# Caenorhabditis elegans szy-2 – Suppressor of ZYg-1

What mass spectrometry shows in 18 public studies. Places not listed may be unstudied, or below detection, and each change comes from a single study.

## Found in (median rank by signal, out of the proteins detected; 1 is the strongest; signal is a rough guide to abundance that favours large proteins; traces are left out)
• embryo — #570 of 1900 (1 study)
• whole body — #1300 of 4700 (5 studies, 700 to 1900)
• whole organism — #1400 of 3700 (6 studies, 360 to 2200)
• whole animal — #1500 of 4300 (3 studies, 1400 to 1600)
• dauer larva — #1800 of 3100 (1 study)
• gonad — #1700 of 2500 (1 study)
• young adult — #3500 of 5400 (1 study)

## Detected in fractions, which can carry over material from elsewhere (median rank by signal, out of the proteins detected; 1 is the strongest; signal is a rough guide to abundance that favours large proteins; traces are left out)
• whole-animal lysate, soluble fraction — #840 of 4000 (1 study)

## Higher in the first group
• whole adult C. elegans worms; day 5 vs day 1 of adulthood, wild type: 2.1x (n=4)
• whole adult C. elegans worms; daf-2(e1370) vs wild type, both at day 15 of adulthood: 1.9x (n=4)

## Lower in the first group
• whole daf-2(e1370) mutant Caenorhabditis elegans larvae; L3 larvae (exiting dauer) vs dauer larvae: 9.6x (n=3)
• whole day 5 adult Caenorhabditis elegans worms; rpn-6 RNAi vs empty vector RNAi: 1.8x (n=3)